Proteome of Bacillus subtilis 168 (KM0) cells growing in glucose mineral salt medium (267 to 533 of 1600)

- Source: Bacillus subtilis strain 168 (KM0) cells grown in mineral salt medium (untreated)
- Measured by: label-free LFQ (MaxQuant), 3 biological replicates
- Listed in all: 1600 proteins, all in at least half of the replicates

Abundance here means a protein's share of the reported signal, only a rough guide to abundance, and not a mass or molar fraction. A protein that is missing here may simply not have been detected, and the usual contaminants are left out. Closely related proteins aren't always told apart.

opuCA (Glycine betaine/carnitine/choline transport ATP-binding protein OpuCA): 0.081%; cheV (Chemotaxis protein CheV): 0.081%; hprT (Hypoxanthine-guanine phosphoribosyltransferase): 0.08%; ydjI (Uncharacterized protein YdjI): 0.08%; asnB (Asparagine synthetase [glutamine-hydrolyzing] 1): 0.079%; ilvA (L-threonine dehydratase biosynthetic IlvA): 0.079%; ydjF (Phage shock protein A homolog): 0.079%; bioK (L-Lysine--8-amino-7-oxononanoate transaminase): 0.078%; ponA (Penicillin-binding protein 1A/1B): 0.078%; rpmI (Large ribosomal subunit protein bL35): 0.078%; hemL (Glutamate-1-semialdehyde 2,1-aminomutase): 0.078%; serC (Phosphoserine aminotransferase): 0.078%; ribH (6,7-dimethyl-8-ribityllumazine synthase): 0.078%; argJ (Arginine biosynthesis bifunctional protein ArgJ): 0.077%; qoxA (Quinol oxidase subunit 2): 0.076%; nusA (Transcription termination/antitermination protein NusA): 0.076%; yclM (Aspartokinase 3): 0.076%; ndk (Nucleoside diphosphate kinase): 0.075%; rocF (Arginase): 0.074%; lytF (Peptidoglycan endopeptidase LytF): 0.073%; lytE (Probable peptidoglycan endopeptidase LytE): 0.073%; dhbF (Dimodular nonribosomal peptide synthase): 0.073%; murAA (UDP-N-acetylglucosamine 1-carboxyvinyltransferase 1): 0.072%; fabF (3-oxoacyl-[acyl-carrier-protein] synthase 2): 0.072%; purS (Phosphoribosylformylglycinamidine synthase subunit PurS): 0.071%; yodC (Putative NAD(P)H nitroreductase YodC): 0.071%; yhdR (Putative aspartate aminotransferase YhdR): 0.07%; galE (UDP-glucose 4-epimerase): 0.07%; aroB (3-dehydroquinate synthase): 0.07%.
pncB (Nicotinate phosphoribosyltransferase): 0.069%; yfiY (Probable siderophore-binding lipoprotein YfiY): 0.069%; mcpA (Methyl-accepting chemotaxis protein McpA): 0.069%; serS (Serine--tRNA ligase): 0.069%; htpG (Chaperone protein HtpG): 0.068%; menB (1,4-dihydroxy-2-naphthoyl-CoA synthase): 0.068%; yneF (UPF0154 protein YneF): 0.068%; murC (UDP-N-acetylmuramate--L-alanine ligase): 0.068%; atpG (ATP synthase gamma chain): 0.067%; rny (Ribonuclease Y): 0.067%; clpY (ATP-dependent protease ATPase subunit ClpY): 0.067%; gyrA (DNA gyrase subunit A): 0.067%; efeM (Iron uptake system component EfeM): 0.067%; dacA (D-alanyl-D-alanine carboxypeptidase DacA): 0.067%; thiC (Phosphomethylpyrimidine synthase): 0.067%; lon1 (Lon protease 1): 0.067%; nrdE (Ribonucleoside-diphosphate reductase subunit alpha): 0.066%; azoR1 (FMN-dependent NADH:quinone oxidoreductase 1): 0.066%; luxS (S-ribosylhomocysteine lyase): 0.066%; nadE (NH(3)-dependent NAD(+) synthetase): 0.066%; purE (N5-carboxyaminoimidazole ribonucleotide mutase): 0.065%; gcvPB (Probable glycine dehydrogenase (decarboxylating) subunit 2): 0.065%; dnaN (Beta sliding clamp): 0.065%; rocA (1-pyrroline-5-carboxylate dehydrogenase): 0.064%; ychF (Ribosome-binding ATPase YchF): 0.064%; yheA (UPF0342 protein YheA): 0.064%; abrB (Transition state regulatory protein AbrB): 0.064%; dnaA (Chromosomal replication initiator protein DnaA): 0.064%; leuD (3-isopropylmalate dehydratase small subunit): 0.064%.
rpsR (Small ribosomal subunit protein bS18): 0.063%; yxeB (Iron(3+)-hydroxamate-binding protein YxeB): 0.062%; recA (Protein RecA): 0.062%; fliY (Flagellar motor switch phosphatase FliY): 0.062%; lutA (Lactate utilization protein A): 0.062%; ccpA (Catabolite control protein A): 0.062%; rpsU (Small ribosomal subunit protein bS21): 0.062%; nusG (Transcription termination/antitermination protein NusG): 0.061%; gcvT (Aminomethyltransferase): 0.061%; secDF (Protein translocase subunit SecDF): 0.06%; sunI (Sublancin immunity protein SunI): 0.06%; yfmC (Fe(3+)-citrate-binding protein YfmC): 0.06%; fabD (Malonyl CoA-acyl carrier protein transacylase): 0.06%; ctc (General stress protein Ctc): 0.059%; glmS (Glutamine--fructose-6-phosphate aminotransferase [isomerizing]): 0.059%; glyQ (Glycine--tRNA ligase alpha subunit): 0.058%; dltA (D-alanine--D-alanyl carrier protein ligase): 0.058%; azoR2 (FMN-dependent NADH:quinone oxidoreductase 2): 0.058%; yhfQ (Putative ABC transporter substrate-binding lipoprotein YhfQ): 0.057%; yukE (Protein YukE): 0.057%; yutI (Putative nitrogen fixation protein YutI): 0.057%; katA (Vegetative catalase): 0.056%; hisZ (ATP phosphoribosyltransferase regulatory subunit): 0.056%; accA (Acetyl-coenzyme A carboxylase carboxyl transferase subunit alpha): 0.056%; cspD (Cold shock protein CspD): 0.056%; yunD (Uncharacterized metallophosphoesterase YunD): 0.056%; prfB (Peptide chain release factor 2): 0.055%; yfhC (Putative NAD(P)H nitroreductase YfhC): 0.054%; grpE (Protein GrpE): 0.054%.
pbpC (Penicillin-binding protein 3): 0.053%; rsbV (Anti-sigma-B factor antagonist): 0.053%; cspB (Cold shock protein CspB): 0.052%; lipA (Lipoyl synthase): 0.052%; bioD (ATP-dependent dethiobiotin synthetase BioD): 0.052%; gudB (Cryptic catabolic NAD-specific glutamate dehydrogenase GudB): 0.052%; hisG (ATP phosphoribosyltransferase): 0.052%; yceC (Stress response protein SCP2): 0.052%; accD (Acetyl-coenzyme A carboxylase carboxyl transferase subunit beta): 0.051%; cysC (Probable adenylyl-sulfate kinase): 0.051%; dapB (4-hydroxy-tetrahydrodipicolinate reductase): 0.051%; yqhY (Uncharacterized protein YqhY): 0.051%; argD (Acetylornithine aminotransferase): 0.051%; glpX (Fructose-1,6-bisphosphatase class 2): 0.051%; pyrH (Uridylate kinase): 0.051%; speE (Polyamine aminopropyltransferase): 0.051%; pheS (Phenylalanine--tRNA ligase alpha subunit): 0.05%; panB (3-methyl-2-oxobutanoate hydroxymethyltransferase): 0.05%; pyrF (Orotidine 5'-phosphate decarboxylase): 0.05%; yqjE (Uncharacterized protein YqjE): 0.05%; yvyD (Ribosome hibernation promotion factor): 0.05%; ispG (4-hydroxy-3-methylbut-2-en-1-yl diphosphate synthase (flavodoxin)): 0.05%; thiD (Hydroxymethylpyrimidine/phosphomethylpyrimidine kinase): 0.05%; sigA (RNA polymerase sigma factor SigA): 0.049%; lepA (Elongation factor 4): 0.049%; rsbW (Serine-protein kinase RsbW): 0.049%; lysA (Diaminopimelate decarboxylase): 0.049%; srfAD (Surfactin synthase thioesterase subunit): 0.048%; yokG (SPbeta prophage-derived pesticidal crystal protein-like YokG): 0.048%.
yvlB (Uncharacterized protein YvlB): 0.048%; cheW (Chemotaxis protein CheW): 0.048%; plsX (Phosphate acyltransferase): 0.048%; dapG (Aspartokinase 1): 0.048%; yaaK (Nucleoid-associated protein YaaK): 0.047%; ytpR (Putative tRNA-binding protein YtpR): 0.047%; cysS (Cysteine--tRNA ligase): 0.047%; polA (DNA polymerase I): 0.047%; yvbJ (Uncharacterized membrane protein YvbJ): 0.047%; swrC (Swarming motility protein SwrC): 0.046%; gyrB (DNA gyrase subunit B): 0.046%; dat (D-alanine aminotransferase): 0.045%; oppD (Oligopeptide transport ATP-binding protein OppD): 0.045%; hisA (1-(5-phosphoribosyl)-5-[(5-phosphoribosylamino)methylideneamino] imidazole-4-carboxamide isomerase): 0.044%; fabL (Enoyl-[acyl-carrier-protein] reductase [NADPH] FabL): 0.044%; atpC (ATP synthase epsilon chain): 0.044%; tenA (Aminopyrimidine aminohydrolase): 0.044%; ytsP (Protein YtsP): 0.044%; prfA (Peptide chain release factor 1): 0.044%; efp (Elongation factor P): 0.043%; yoxD (Uncharacterized oxidoreductase YoxD): 0.043%; rpsT (Small ribosomal subunit protein bS20): 0.043%; hit (Protein hit): 0.043%; pepT (Peptidase T): 0.043%; iolS (Aldo-keto reductase IolS): 0.043%; ffh (Signal recognition particle protein): 0.043%; artM (Arginine transport ATP-binding protein ArtM): 0.043%; yoeB (Uncharacterized protein YoeB): 0.042%; yceE (Uncharacterized protein YceE): 0.042%.
cshB (DEAD-box ATP-dependent RNA helicase CshB): 0.042%; ddl (D-alanine--D-alanine ligase): 0.042%; pyrD (Dihydroorotate dehydrogenase B (NAD(+)), catalytic subunit): 0.042%; ftsA (Cell division protein FtsA): 0.042%; ilvH (Acetolactate synthase small subunit): 0.041%; ytiB (Putative carbonic anhydrase YtiB): 0.041%; yybJ (Uncharacterized ABC transporter ATP-binding protein YybJ): 0.041%; fmt (Methionyl-tRNA formyltransferase): 0.041%; spo0J (Stage 0 sporulation protein J): 0.041%; trmFO (Methylenetetrahydrofolate--tRNA-(uracil-5-)-methyltransferase TrmFO): 0.041%; iolW (scyllo-inositol 2-dehydrogenase (NADP(+)) IolW): 0.04%; murB (UDP-N-acetylenolpyruvoylglucosamine reductase): 0.04%; artQ (Arginine transport system permease protein ArtQ): 0.039%; nupN (ABC transporter guanosine-binding protein NupN): 0.039%; ytxH (Uncharacterized protein YtxH): 0.039%; tagD (Glycerol-3-phosphate cytidylyltransferase): 0.038%; opuAA (Glycine betaine transport ATP-binding protein OpuAA): 0.038%; bfmBC (Dihydrolipoyl dehydrogenase): 0.038%; dhbC (Isochorismate synthase DhbC): 0.038%; bfmBAB (2-oxoisovalerate dehydrogenase subunit beta): 0.038%; gatC (Glutamyl-tRNA(Gln) amidotransferase subunit C): 0.038%; hisD (Histidinol dehydrogenase): 0.038%; yydD (Uncharacterized protein YydD): 0.038%; yodF (Uncharacterized symporter YodF): 0.038%; rho (Transcription termination factor Rho): 0.038%; acoB (Acetoin:2,6-dichlorophenolindophenol oxidoreductase subunit beta): 0.038%; minD (Septum site-determining protein MinD): 0.037%; yvcT (Probable 2-ketogluconate reductase): 0.037%; chdC (Coproheme decarboxylase): 0.037%.
yydB (Uncharacterized metallophosphoesterase-like protein YydB): 0.037%; punA (Purine nucleoside phosphorylase 1): 0.037%; drm (Phosphopentomutase): 0.037%; appF (Oligopeptide transport ATP-binding protein AppF): 0.037%; rpoZ (DNA-directed RNA polymerase subunit omega): 0.037%; rpsN1 (Small ribosomal subunit protein uS14B): 0.037%; bacG (NADPH-dependent reductase BacG): 0.037%; yhaA (Putative amidohydrolase YhaA): 0.037%; infA (Translation initiation factor IF-1): 0.036%; mtnE (L-glutamine--4-(methylsulfanyl)-2-oxobutanoate aminotransferase): 0.036%; yloV (Protein YloV): 0.036%; dapX (Probable N-acetyl-LL-diaminopimelate aminotransferase): 0.036%; apt (Adenine phosphoribosyltransferase): 0.036%; fruA (PTS system fructose-specific EIIABC component): 0.036%; dhbB (Isochorismatase): 0.035%; fabHA (Beta-ketoacyl-[acyl-carrier-protein] synthase III 1): 0.035%; defB (Peptide deformylase 2): 0.035%; yugG (Uncharacterized HTH-type transcriptional regulator YugG): 0.035%; hisI (Histidine biosynthesis bifunctional protein HisIE): 0.035%; obg (GTPase Obg): 0.034%; murE (UDP-N-acetylmuramoyl-L-alanyl-D-glutamate--2,6-diaminopimelate ligase): 0.034%; ypwA (Carboxypeptidase 1): 0.034%; tagE (Poly(glycerol-phosphate) alpha-glucosyltransferase): 0.034%; salA (Iron-sulfur cluster carrier protein): 0.034%; pepA (Probable cytosol aminopeptidase): 0.034%; murD (UDP-N-acetylmuramoylalanine--D-glutamate ligase): 0.034%; brxA (Bacilliredoxin BrxA): 0.034%; yqgA (Cell wall-binding protein YqgA): 0.033%; proA (Gamma-glutamyl phosphate reductase): 0.033%.
panC (Pantothenate synthetase): 0.033%; brxB (Bacilliredoxin BrxB): 0.033%; purT (Formate-dependent phosphoribosylglycinamide formyltransferase): 0.033%; fhuD (Iron(3+)-hydroxamate-binding protein FhuD): 0.033%; relA (GTP pyrophosphokinase): 0.033%; ridA (2-iminobutanoate/2-iminopropanoate deaminase): 0.033%; dnaJ (Chaperone protein DnaJ): 0.033%; ansA (L-asparaginase 1): 0.032%; topA (DNA topoisomerase 1): 0.032%; mapB (Methionine aminopeptidase 2): 0.032%; amhX (Amidohydrolase AmhX): 0.032%; ypgR (Uncharacterized protein YpgR): 0.032%; accB (Biotin carboxyl carrier protein of acetyl-CoA carboxylase): 0.032%; hprK (HPr kinase/phosphorylase): 0.032%; sufU (Zinc-dependent sulfurtransferase SufU): 0.032%; yqeY (Uncharacterized protein YqeY): 0.032%; nrnA (Bifunctional oligoribonuclease and PAP phosphatase NrnA): 0.032%; rpmJ (Large ribosomal subunit protein bL36): 0.032%; ytkL (UPF0173 metal-dependent hydrolase YtkL): 0.032%; yuaE (Uncharacterized protein YuaE): 0.032%; ysdC (Putative aminopeptidase YsdC): 0.031%; purK (N5-carboxyaminoimidazole ribonucleotide synthase): 0.031%; yqhT (Uncharacterized peptidase YqhT): 0.031%; spo0F (Sporulation initiation phosphotransferase F): 0.031%; bioI (Biotin biosynthesis cytochrome P450): 0.031%; sdaAA (Probable L-serine dehydratase, alpha chain): 0.031%; pdxT (Pyridoxal 5'-phosphate synthase subunit PdxT): 0.031%; mfd (Transcription-repair-coupling factor): 0.031%; yobJ (Uncharacterized protein YobJ): 0.03%.
rpmB (Large ribosomal subunit protein bL28): 0.03%; acsA (Acetyl-coenzyme A synthetase): 0.03%; tyrA (Prephenate dehydrogenase): 0.03%; ykuJ (Uncharacterized protein YkuJ): 0.03%; folE (GTP cyclohydrolase 1): 0.03%; yorD (SPbeta prophage-derived stress response protein SCP1): 0.03%; ymfF (Probable inactive metalloprotease YmfF): 0.03%; nadB (L-aspartate oxidase): 0.03%; yjjA (Uncharacterized protein YjjA): 0.029%; ezrA (Septation ring formation regulator EzrA): 0.029%; pckA (Phosphoenolpyruvate carboxykinase (ATP)): 0.029%; murF (UDP-N-acetylmuramoyl-tripeptide--D-alanyl-D-alanine ligase): 0.029%; tagF (Teichoic acid poly(glycerol phosphate) polymerase): 0.029%; hisF (Imidazole glycerol phosphate synthase subunit HisF): 0.029%; fliD (Flagellar hook-associated protein 2): 0.029%; der (GTPase Der): 0.029%; pyrE (Orotate phosphoribosyltransferase): 0.029%; bfmBB (Lipoamide acyltransferase component of branched-chain alpha-keto acid dehydrogenase complex): 0.029%; cah (Cephalosporin-C deacetylase): 0.028%; ydjE (Uncharacterized sugar kinase YdjE): 0.028%; mnmG (tRNA uridine 5-carboxymethylaminomethyl modification enzyme MnmG): 0.028%; yndB (Uncharacterized protein YndB): 0.028%; murG (UDP-N-acetylglucosamine--N-acetylmuramyl-(pentapeptide) pyrophosphoryl-undecaprenol N-acetylglucosamine transferase): 0.028%; yfmG (Uncharacterized protein YfmG): 0.028%; est (Carboxylesterase): 0.028%; degS (Signal transduction histidine-protein kinase/phosphatase DegS): 0.028%; gsaB (Glutamate-1-semialdehyde 2,1-aminomutase 2): 0.028%; ywlF (Putative sugar phosphate isomerase YwlF): 0.028%; ytxG (UPF0478 protein YtxG): 0.028%.
miaB (tRNA-2-methylthio-N(6)-dimethylallyladenosine synthase): 0.028%; atpH (ATP synthase subunit delta): 0.028%; cmk (Cytidylate kinase): 0.028%; bfmBAA (2-oxoisovalerate dehydrogenase subunit alpha): 0.028%; yraA (Putative cysteine protease YraA): 0.028%; ykaA (UPF0111 protein YkaA): 0.028%.